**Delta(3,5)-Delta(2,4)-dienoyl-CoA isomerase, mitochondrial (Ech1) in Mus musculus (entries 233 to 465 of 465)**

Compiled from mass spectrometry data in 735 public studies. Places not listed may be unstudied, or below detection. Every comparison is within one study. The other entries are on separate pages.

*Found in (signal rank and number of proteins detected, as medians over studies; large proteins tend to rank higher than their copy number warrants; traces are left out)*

* pancreatic islets | no. 2800 of 7200 (4 studies, 2300 to 3500)
* tenocytes | no. 2600 of 6200 (1 study)
* hippocampal neurons | no. 3000 of 8000 (1 study)
* large intestine | no. 2900 of 7300 (1 study)
* small cell lung cancer cells | no. 2600 of 5700 (1 study)
* lens | no. 1900 of 3200 (1 study)
* preosteoclasts | no. 2600 of 5600 (1 study)
* embryonic fibroblasts | no. 2800 of 6400 (16 studies, middle half 2100 to 3200)
* spleen B cells | no. 2700 of 5900 (2 studies, 2500 to 2900)
* peripheral nerve | no. 1900 of 2900 (1 study)
* striatum | no. 2600 of 5400 (6 studies, 2200 to 3300)
* BV-2 cells | no. 2800 of 6200 (3 studies, 1300 to 3500)
* Purkinje cells | no. 1800 of 2600 (1 study)
* lymph node T cells | no. 3000 of 7000 (1 study)
* Hepa 1-6 cells | no. 2800 of 6100 (2 studies, 2100 to 3600)
* lung adenocarcinoma cells | no. 2700 of 5500 (1 study)
* J774A.1 cells | no. 2900 of 5900 (1 study)
* hippocampal CA pyramidal cell layer | no. 2300 of 3800 (1 study)
* bone marrow monocytes | no. 2400 of 4100 (1 study)
* RAW264.7 cells | no. 2700 of 5100 (4 studies, 840 to 3200)
* MH22a cells | no. 3000 of 6300 (1 study)
* embryonic stem cells | no. 2800 of 5300 (20 studies, middle half 1800 to 3200)
* retina | no. 3300 of 7300 (3 studies, 2800 to 3800)
* spermatocytes | no. 3200 of 7000 (1 study)
* olfactory bulb | no. 2300 of 3600 (1 study)
* dentate gyrus granule cell layer | no. 2400 of 3700 (1 study)
* CGR8 cells | no. 3100 of 6000 (1 study)
* embryonic cerebral cortex | no. 3200 of 6200 (2 studies, 2800 to 3600)
* T-cell blasts | no. 2600 of 4100 (1 study)
* corpus callosum | no. 2900 of 5100 (2 studies, 2800 to 3000)
* neural retina | no. 3300 of 6200 (2 studies, 2600 to 4000)
* midbrain | no. 3000 of 5100 (1 study)
* pancreatic cancer organoids | no. 3000 of 5100 (1 study)
* NIH-3T3 cells | no. 2900 of 4900 (7 studies, 1400 to 4400)
* embryo | no. 3200 of 5700 (1 study)
* Hoxb8 progenitor cells | no. 2900 of 4800 (1 study)
* naive CD4+ T cells | no. 2900 of 4500 (1 study)
* primary neurons | no. 4100 of 9200 (1 study)
* head | no. 3300 of 5800 (1 study)
* forebrain excitatory neurons | no. 3000 of 4700 (1 study)
* Th2 cells | no. 3700 of 7200 (2 studies, 3300 to 4200)
* frontal cortex | no. 2900 of 4200 (1 study)
* cortical neurons (Mus musculus with West Nile virus) | no. 3100 of 4800 (1 study)
* ML-1 cells | no. 3700 of 7000 (1 study)
* activated B cells | no. 4000 of 7800 (2 studies, 3500 to 4400)
* pericytes | no. 3200 of 5000 (1 study)
* round spermatids | no. 3800 of 7000 (1 study)
* MIN6 cells | no. 4300 of 8300 (1 study)
* blood myeloid cells | no. 3700 of 6000 (1 study)
* immortalized macrophages | no. 3400 of 4900 (1 study)
* anterior presomitic mesoderm | no. 4300 of 7500 (1 study)
* spinal cord macrophages | no. 4600 of 8400 (1 study)
* neural progenitor cells | no. 4100 of 6300 (1 study)
* somites | no. 4700 of 7500 (1 study)
* posterior presomitic mesoderm | no. 5000 of 7400 (1 study)

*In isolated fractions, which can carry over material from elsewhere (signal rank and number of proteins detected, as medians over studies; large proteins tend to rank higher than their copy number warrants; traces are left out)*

* heart left ventricle, soluble fraction | no. 50 of 3800 (1 study)
* kidney, nuclear extract | no. 190 of 7200 (1 study)
* brown adipose tissue, mitochondria | no. 82 of 1100 (7 studies, 60 to 120)
* heart, mitochondria | no. 88 of 990 (14 studies, middle half 70 to 140)
* heart, membranes | no. 190 of 3800 (2 studies, 120 to 250)
* liver, nuclear extract | no. 280 of 6500 (1 study)
* gonadal white adipocytes, culture medium | no. 320 of 6900 (1 study)
* kidney, mitochondria | no. 130 of 1100 (2 studies, 130 to 140)
* liver, mitochondria | no. 160 of 1600 (9 studies, middle half 130 to 210)
* liver, cytoplasm | no. 330 of 6600 (1 study)
* skeletal muscle, cytosol | no. 170 of 1500 (1 study)
* primary hepatocytes, insoluble fraction | no. 210 of 2200 (1 study)
* skeletal muscle, mitochondria | no. 160 of 800 (2 studies, 160 to 170)
* primary hepatocytes, culture medium | no. 340 of 2900 (1 study)
* bone marrow, membranes | no. 590 of 8500 (1 study)
* triceps brachii muscle, soluble fraction | no. 190 of 720 (1 study)
* cerebral cortex, synaptic fraction | no. 300 of 1700 (1 study)
* brown adipocytes, mitochondria | no. 420 of 3200 (1 study)
* liver, membranes | no. 480 of 3500 (1 study)
* heart, decellularized extracellular matrix | no. 440 of 2600 (1 study)
* kidney tubular epithelial cells, mitochondria | no. 350 of 1400 (1 study)
* brain microvessels, microvascular fragments | no. 920 of 9100 (1 study)
* brain, mitochondria | no. 550 of 3100 (1 study)
* lung, nuclear extract | no. 870 of 7400 (1 study)
* kidney, extracted fraction | no. 490 of 2300 (1 study)
* GT1-7 cells, light organelle pellet | no. 620 of 3500 (1 study)
* small intestinal epithelial cells, membranes | no. 860 of 6400 (1 study)
* GT1-7 cells, mitochondria | no. 700 of 3400 (1 study)
* intestinal organoids, mitochondria | no. 660 of 2700 (1 study)
* gastrocnemius muscle, soluble fraction | no. 920 of 4300 (1 study)
* hepatic stellate cells, membranes | no. 920 of 3900 (1 study)
* hippocampus, synaptosomes | no. 1400 of 8100 (1 study)
* cerebral cortex, synaptosomes | no. 1600 of 8100 (1 study)
* bone marrow, cytoplasm | no. 1700 of 8000 (1 study)

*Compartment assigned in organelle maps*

* mitochondrion | cortical neurons, liver, E14TG2a cells, RAW264.7 cells

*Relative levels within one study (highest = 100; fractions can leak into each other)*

* heart mitochondria 100, brown adipose tissue mitochondria 92, liver mitochondria 51, kidney mitochondria 43
* left ventricle 100, right ventricle 87, right atrium 21, left atrium 20
* kidney 100, liver 91, brain 47
* kidney 100, lung 24, spleen 7, thymus 5
* skeletal muscle 100, muscle-tendon junction 91, tendon 39
* kidney 100, liver 88, brain 21
* heart 100, gonadal adipose tissue 31, subcutaneous white adipose tissue 24, kidney 16, down to brain 3
* fractions of 4T1 cells: motile vesicles 100, 2800 g pellet 68, blebbisomes 39, large extracellular vesicles 14, down to small extracellular vesicles 1

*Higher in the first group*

* trametinib plus nintedanib (7 days) vs untreated [secreted proteins in concentrated culture supernatant of mouse 9091 pancreatic cancer cells]: 4.5-fold (n=3)
* voluntary wheel running vs sedentary, male mice at ZT4 [biceps femoris muscle of young mice]: 1.6-fold (n=3)
* voluntary wheel running vs sedentary, male mice at ZT16 [biceps femoris muscle of young mice]: 1.5-fold (n=3)
* voluntary wheel running vs sedentary, female mice at ZT16 [biceps femoris muscle of young mice]: 2.2-fold (n=3)
* L-carnitine vs none, both under mTOR inhibitor for 2 days [single pre-implantation mouse embryos]: 2.1-fold (n=5)
* CPT1 inhibitor vs none, both under mTOR inhibitor for 2 days [single pre-implantation mouse embryos]: 2.5-fold (n=5)
* CPT1 inhibitor vs none, both under mTOR inhibitor for 5 days [single pre-implantation mouse embryos]: 2.5-fold (n=4)
* high-fat diet vs normal chow diet [interscapular brown adipose tissue of mice]: 2.1-fold (n=4)
* 12 weeks high-fat diet vs chow diet, in wild type [brown adipose tissue of mice]: 3.6-fold (n=4)
* sorafenib vs DMSO [C2C12 mouse myotubes]: 1.7-fold (n=3)
* lysolecithin lesion at 7 dpi vs no injection [corpus callosum of mice]: 1.5-fold (n=4)
* Lonp1 siRNA knockdown (48 h) vs non-targeting siRNA [immortalized mouse embryonic fibroblasts]: quantified only in LONP1 KD (n=3)
* PD0325901 only (CHIR99021 withdrawn) for 3 days vs 2iL [mouse E14Tg2a embryonic stem cells]: 1.6-fold (n=3)
* 2i + LIF medium vs serum + LIF medium [46C mouse embryonic stem cells]: 1.6-fold (n=2)
* 50 nM rapamycin (40 h) vs DMSO in Ctu1 knockout cells [mouse EPP2 pancreatic cancer cells with doxycycline-induced Cas9]: 1.5-fold (n=5)
* voluntary wheel running vs sedentary, male mice at ZT4 [gastrocnemius muscle of young mice]: 1.6-fold (n=3)
* COX10 knockout vs wild type [gastrocnemius muscle of adult male mice]: 2.4-fold (n=3)
* Clpp knockout vs wild type [heart mitochondria isolated from 17-week-old mice]: 3.1-fold (n=3)
* db/db diabetes vs lean db/m, both treated with AAV9-GFP [heart tissue of adult mice (db/m or db/db, C57BLKS/J background)]: 2.1-fold (n=4)
* type 2 diabetes (DMSO vehicle) vs healthy control [hippocampus of adult mice]: 2.1-fold (n=4)
* high-fat diet-induced obesity vs chow-fed control [inguinal white adipose tissue of adult male C57BL/6J mice]: 1.9-fold (n=5)
* differentiated enterocyte-like state (Wnt inhibition with IWP-2) vs crypt-like state (Wnt stimulation with CHIR99021) [mini-gut organoids grown from mouse Lgr5+ intestinal stem cells in Matrigel]: 2.3-fold (n=3)
* differentiated (Wnt inhibition, IWP-2) vs crypt-like (Wnt stimulation, CHIR99021) [mini-gut organoids grown in Matrigel from mouse Lgr5+ intestinal stem cells]: 2.3-fold (n=3)
* high-fat diet and L-NAME vs standard chow diet [left ventricle of adult mice]: 1.7-fold (n=5)
* K6W-Ub transgenic vs wild type, at postnatal day 1 [whole lenses of postnatal day 1 C57BL/6J mice]: 1.3-fold (n=3)
* IMT vs vehicle, both on a chow diet [liver tissue of adult male C57BL/6N mice on a chow diet]: 1.5-fold (n=3)
* IMT vs vehicle, both on a high-fat diet [liver tissue of adult male C57BL/6N mice on a high-fat diet]: 2.1-fold (n=3)
* high-fat diet vs chow diet, both vehicle-treated [liver tissue of adult male C57BL/6N mice on a high-fat diet vs liver tissue of adult male C57BL/6N mice on a chow diet]: 1.6-fold (n=3)
* IMT vs vehicle, both on a high-fat diet [ultrapure mitochondria isolated from liver of adult male C57BL/6N mice on a high-fat diet]: 1.7-fold (n=3)
* high-fat diet alternating with ketogenic diet vs high-fat diet alone [liver of adult male C57BL/6J mice]: 1.6-fold (n=2)
* lanifibranor (30 mg/kg, 21 days) vs vehicle [liver of female Lal-/- (lysosomal acid lipase-deficient) mice]: 2.2-fold (n=4)
* liver-specific Lonp1 knockout vs wild type [liver of mice]: 1.7-fold (n=3)
* p62 T352A knock-in vs p62 wild type, both with hepatocyte Atg7 knockout [cytoplasmic fraction of livers from 3-month-old C57BL/6 mice]: 2.3-fold
* 24 h 2D culture of primary hepatocytes vs whole liver [primary hepatocytes isolated from liver of adult male C57BL/6NTac mice and 2D-cultured vs liver of adult male C57BL/6NTac mice]: 3.9-fold (n=8)
* hormone pellet (8 weeks) vs untreated [prostate tissue of mice]: 3.1-fold (n=7)
* Mfn2 knockout vs control, at 8 weeks [YFP-high sorted Purkinje neurons of mice]: 3.8-fold (n=3)
* voluntary wheel running vs sedentary, female mice at ZT16 [quadriceps muscle of young mice]: 1.7-fold (n=3)
* fluvastatin pre-treatment vs none, both LPS + IL-4 in cholesterol-free medium [splenic B cells from adult C57BL/6J mice]: 1.6-fold (n=4)
* glutamatergic neuron-specific Fbxo7 knockout vs wild type [synaptic membrane fraction from striatum of mice]: 1.6-fold (n=3)
* cold (5 °C) vs thermoneutral (30 °C), 3 weeks [subcutaneous white adipose tissue of male C57BL/6J mice]: 3.8-fold (n=5)
* hypoxia vs normoxia, wild type [murine T cells]: 2.4-fold (n=4)
* exercise training vs sedentary [triceps muscle of mice]: 1.7-fold (n=5)

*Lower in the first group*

* Lactobacillus reuteri lysate vs untreated, day 8 of differentiation [3T3-L1 adipocytes differentiated in culture]: 1.6-fold (n=4)
* activated vs naive [primary B cells from mouse lymph nodes]: 3.1-fold (n=3)
* LPS and IL-4 (24 h) vs naive [CD19+ B cells sorted from lymph nodes of adult C57BL/6 mice]: 2.7-fold (n=3)
* anti-CD40 + IL-4 (40 h) vs naive [B cells purified from lymph nodes of adult C57BL/6 mice]: 2-fold (n=3)
* anti-IgM + anti-CD40 (40 h) vs naive [B cells purified from lymph nodes of adult C57BL/6 mice]: 1.7-fold (n=3)
* anti-IgM + anti-CD40 + IL-4 (40 h) vs naive [B cells purified from lymph nodes of adult C57BL/6 mice]: 1.9-fold (n=3)
* anti-IgM + IL-4 (40 h) vs naive [B cells purified from lymph nodes of adult C57BL/6 mice]: 1.9-fold (n=3)
* FOXK1 overexpression vs empty vector, both activated with CD3/CD28 for 48 h [primary CD4+ T cells from mice transduced with a Foxk1 vector vs primary CD4+ T cells from mice transduced with an empty vector]: 1.5-fold (n=4)
* CD3/CD28 stimulation for 48 h vs not stimulated, Foxk1 knockout [CD8+ T cells from wild-type mice]: 2-fold (n=4)
* wild-type C. rodentium-attached cells (6 dpi) vs uninfected [EpCAM+ colonic epithelial cells sorted from distal colon of C57BL/6 mice]: 1.4-fold (n=3)
* ZNG1 mutant vs wild type, both with Beng50 [cultured mouse cells with mutant ZNG1 vs cultured mouse cells with wild-type ZNG1]: 1.7-fold (n=4)
* Usp30 knockout vs wild type, IL-2 maintained [in vitro activated cytotoxic T lymphocytes from mouse, maintained in IL-2]: 1.5-fold (n=4)
* 48 h of epiblast-like cell induction vs untreated [mouse embryonic stem cells (E14TG2a) differentiated towards epiblast-like cells]: 2.1-fold (n=4)
* 72 h of epiblast-like cell induction vs untreated [mouse embryonic stem cells (E14TG2a) differentiated towards epiblast-like cells]: 3.9-fold (n=4)
* epiblast-like stem cells (72 h) vs 2iL ground state [mouse E14Tg2a embryonic stem cells]: 1.6-fold (n=3)
* 2iL to serum/LIF for 7 days vs 2iL [mouse E14Tg2a embryonic stem cells]: 1.5-fold (n=3)
* 8 weeks high-fat diet vs 8 weeks regular chow [epididymal visceral white adipose tissue of mice]: 1.9-fold (n=5)
* 4 weeks high-fat diet then 4 weeks chow vs 8 weeks regular chow [epididymal visceral white adipose tissue of mice]: 2-fold (n=5)
* 48 h vs 0 h [mouse embryonic stem cell-derived gastruloids]: 1.7-fold (n=3)
* 72 h vs 0 h [mouse embryonic stem cell-derived gastruloids]: quantified only in 0 h (n=3)
* 120 h vs 0 h [mouse embryonic stem cell-derived gastruloids]: quantified only in 0 h (n=3)
* medium from Atg7 knockout adipocytes vs medium from wild type adipocytes, both on high-fat diet [medium conditioned for 24 h by gonadal white adipose tissue adipocytes from high-fat-diet-fed mice]: 2.3-fold (n=4)
* Bud23 knockout (Mck-Cre) vs Cre-negative littermate control [hearts of 26-day-old Bud23 fl/fl mice]: 1.6-fold (n=3)
* Ssbp1 knockout vs control [ultrapure mitochondria isolated from hearts of 17-week-old mice]: 1.8-fold (n=5)
* heterozygous Chchd10 mutant knock-in vs wild type [heart tissue of mice]: 2.1-fold (n=4)
* Tfam knockout vs control [Percoll-purified mitochondria from hearts of mice]: 2.3-fold (n=2)
* Mterf4 knockout vs control [Percoll-purified mitochondria from hearts of mice]: 2.2-fold (n=4)
* Lrpprc knockout vs control [Percoll-purified mitochondria from hearts of mice]: 1.8-fold (n=3)
* Twnk knockout vs control [Percoll-purified mitochondria from hearts of mice]: 1.5-fold (n=3)
* Lrpprc knockout vs control at 7 weeks of age [Percoll-purified mitochondria from hearts of mice]: 1.6-fold (n=4)
* AAV wild-type Rbm20 vs PBS, in wild-type mice [hearts of mice]: 1.3-fold (n=4)
* Rbm20-R636Q homozygous (DCM) vs wild type, both given PBS [hearts of mice]: 1.4-fold (n=4)
* Taz knockout vs wild type, both on regular chow [heart of mice fed regular chow or nicotinamide riboside chow]: 2.2-fold (n=6)
* desmin knock-out vs wild type [left ventricular cardiac tissue of six-month-old mice]: 1.5-fold (n=5)
* Rbm20 P635L knock-in vs wild type [NP-40 soluble fraction of left ventricles of 14-17 week old mice]: 1.7-fold (n=6)
* Rbm20 R636Q knock-in vs wild type [NP-40 soluble fraction of left ventricles of 14-17 week old mice]: 1.7-fold (n=6)
* LPS (24 h) vs untreated, in wild type cells [immortalized adult-derived mouse microglial (IMG) cells]: 1.8-fold (n=3)
* LPS (24 h) vs untreated, in Kdm5b knockout cells [immortalized adult-derived mouse microglial (IMG) cells]: 1.9-fold (n=3)
* extracellular Kdo2-lipid A (1 ng/mL, 24 h) vs untreated [immortalized bone-marrow-derived macrophages from mice]: 2.2-fold (n=3)
* Pam3CSK4 priming then transfected Kdo2-lipid A vs untreated [immortalized bone-marrow-derived macrophages from mice]: 2.1-fold (n=3)
* Pam3CSK4 priming then transfected lipid IVa vs untreated [immortalized bone-marrow-derived macrophages from mice]: 2.1-fold (n=3)
* LPS (24 h) vs untreated [immortalized mouse macrophages (wild type)]: 4.1-fold (n=3)
* LPS (24 h) vs untreated, in MARCKS knockout cells [immortalized mouse macrophages with CRISPR MARCKS knockout]: 5.8-fold (n=3)
* wild-type Citrobacter rodentium infection vs uninfected [intestinal epithelial cells isolated from the colon of mice]: 1.5-fold (n=2)
* unilateral ureteral obstruction vs sham operation [kidney of adult mice]: 4.3-fold (n=5)
* liver-specific Uox knockout vs control [kidney of mice with hepatocyte-specific Uox deletion and control mice]: 1.5-fold (n=6)
* SEKI melanoma xenograft cachexia vs tumour-free controls, females [liver of BALB/c nude mice]: 1.3-fold (n=2)
* hepatocyte Tsc1 knockout vs wild type [livers of adult female mice after 24 h fasting]: 1.5-fold (n=4)
* hepatocyte Tsc1 knockout with RagA GTP vs wild type [livers of adult female mice after 24 h fasting]: 2.6-fold (n=4)
* hepatocyte-specific Atg7 knockout vs control [cytoplasmic fraction of livers from 3-month-old C57BL/6 mice]: 4-fold
* hepatocyte Atg7 knockout with p62 S351A vs control [cytoplasmic fraction of livers from 3-month-old C57BL/6 mice]: 2.7-fold
* MARCH1 overexpression vs control vector [cell-surface proteins captured from mouse M1 myeloid leukemia cells]: 2.1-fold (n=5)
* monocytic MDSC vs TAM [purified monocytic myeloid-derived suppressor cells differentiated ex vivo from bone marrow of C57BL/6 mice vs ex vivo differentiated bone marrow-derived myeloid cells of C57BL/6 mice cultured in B16F0-MCSF conditioned medium]: 4.8-fold (n=3)
* valinomycin with oleic acid vs valinomycin alone [mouse NIH-3T3 fibroblasts]: quantified only in Valinomycin (n=3)
* cycloheximide vs control [mouse NIH/3T3 fibroblasts]: 2.1-fold (n=4)
* Pkp2 conditional knockout vs control [right ventricle of mice]: 1.5-fold (n=5)
* chronic hypoxia vs standard chow diet (normoxia) [right ventricle of adult mice]: 2.1-fold (n=4)
* 4 weeks vs 1 week of age [spleen of C57BL/6J mice]: 1.9-fold (n=10)

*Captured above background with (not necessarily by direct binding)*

* Twinkle-K320E-APEX2 vs empty vector [APEX2 proximity-labelling streptavidin pull-downs from mouse C2C12 myoblasts]: quantified only in K320E-APEX2 (n=3)
* BIN1 isoform 1-TurboID vs cytosolic TurboID proximity labeling [streptavidin pull-downs of TurboID-biotinylated proteins from mouse N2a neuroblastoma cells stably expressing TurboID, labelled with 50 µM biotin for 30 min]: 4.5-fold (n=3)

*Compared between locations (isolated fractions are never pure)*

* MoVes vs small EVs [extracellular vesicles from mouse 4T1 breast cancer cells]: 94-fold higher (n=3)
* MoVes vs large EVs [extracellular vesicles from mouse 4T1 breast cancer cells]: 6.1-fold higher (n=3)
* CD11b-high vs CD11b-low precursors, both from control mice [Mus musculus bone marrow monocytes]: 1.5-fold lower (n=4)
* brain capillary fraction vs whole brain lysate [Mus musculus]: 6.5-fold higher (n=4)
* isolated brain endothelial cells vs full brain tissue [Mus musculus]: 5.4-fold higher (n=4)
* GFP-positive interneurons vs GFP-negative cells, both sham [Mus musculus]: 2.2-fold lower (n=6)
* distal vs proximal colon epithelium [Mus musculus]: 1.5-fold lower (n=4)
* heart vs skeletal muscle mitochondria, fed [Mus musculus mitochondria]: 6.1-fold higher (n=5)
* heart vs skeletal muscle [Mus musculus]: 1.7-fold higher (n=4)
* kidney vs brain [Mus musculus]: 2.1-fold higher (n=2)
* kidney vs brain [Mus musculus]: 4.6-fold higher (n=2)
* kidney vs liver, ZT7 [Mus musculus nuclear extract]: 2.2-fold higher (n=3)
* abscess vs cortex, 4 days post infection [Mus musculus]: 5.7-fold lower (n=3)
* left atrium vs left ventricle [heart tissue of mice]: 5-fold lower (n=3)
* liver vs heart [Mus musculus mitochondria]: 2-fold lower (n=5)
* lobule layer 8 vs lobule layer 1 [hepatocytes sorted by CD73 and E-cadherin from mouse liver]: 1.6-fold lower (n=5)
* liver vs brain [Mus musculus]: 1.9-fold higher (n=2)
* liver vs brain [Mus musculus]: 4.1-fold higher (n=2)
* lung vs kidney [Mus musculus]: 4.8-fold lower (n=3)
* lung vs liver, ZT7 [Mus musculus nuclear extract]: 1.7-fold lower (n=3)
* lung vs liver, ZT10 [Mus musculus nuclear extract]: 5.1-fold lower (n=3)
* nucleus vs cytosol [mouse neural stem cells]: 1.8-fold higher (n=4)
* pDC vs cDC1 [Mus musculus]: 2.7-fold higher (n=4)
* pDC vs cDC2 [Mus musculus]: 2.4-fold higher (n=4)
* podocytes vs endothelial cells [Mus musculus]: 1.7-fold higher (n=5)
* right atrium vs right ventricle [heart tissue of mice]: 3.8-fold lower (n=3)
* type IIb vs type I fibers [myosin-heavy-chain-immunolabeled, laser-microdissected skeletal muscle fibers from soleus and tibialis anterior of wild-type mice]: 2-fold higher (n=15)
* type IIx vs type IIb fibers [myosin-heavy-chain-immunolabeled, laser-microdissected skeletal muscle fibers from soleus and tibialis anterior of wild-type mice]: 1.6-fold lower (n=13)
* epithelial cell-enriched fraction vs whole jejunum tissue [Mus musculus]: 1.6-fold higher (n=9)
* telencephalon vs cerebellum [Mus musculus]: 1.6-fold lower (n=4)
* tendon vs central muscle [soleus muscle of mice, dissected into parts]: 2.4-fold lower (n=4)
* tendon vs muscle-tendon junction [soleus muscle of mice, dissected into parts]: 2.4-fold lower (n=4)
* thymus vs spleen [Mus musculus]: 1.6-fold lower (n=3)